# Hexdc – Hexosaminidase (glycosyl hydrolase family 20, catalytic domain)-containing in Mus musculus

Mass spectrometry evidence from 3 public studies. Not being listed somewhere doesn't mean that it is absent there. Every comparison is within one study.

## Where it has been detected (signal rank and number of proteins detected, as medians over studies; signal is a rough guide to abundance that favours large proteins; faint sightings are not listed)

- lens fiber cells | rank 1500 of 2400 (1 study)
- B cells | rank 4900 of 7500 (1 study)
- thalamus | rank 6100 of 8800 (1 study)